Plasmodium falciparum ATP-dependent RNA helicase DHX57, putative (PF3D7_0310500)

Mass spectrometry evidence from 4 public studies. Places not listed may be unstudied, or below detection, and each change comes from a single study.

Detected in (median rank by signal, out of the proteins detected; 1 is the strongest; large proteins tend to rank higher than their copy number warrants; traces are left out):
cultured cells  rank 750 of 3800 (2 studies, 730 to 780)
gametocytes  rank 880 of 4300 (1 study)
asexual blood stage (Plasmodium falciparum with Homo sapiens)  rank 1100 of 5900 (1 study)
cultured cells (Plasmodium falciparum with Homo sapiens)  rank 850 of 2600 (1 study)

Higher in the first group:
GID1 knockout vs wild type — Plasmodium falciparum parasites in cultured human red blood cells, whole cell lysate — 1.5× (n=5)
GID2 knockout vs wild type — Plasmodium falciparum parasites in cultured human red blood cells, whole cell lysate — 1.7× (n=5)

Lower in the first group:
GD1 knockout vs wild type, day 5 — Plasmodium falciparum gametocytes in cultured human red blood cells — 1.9× (n=5)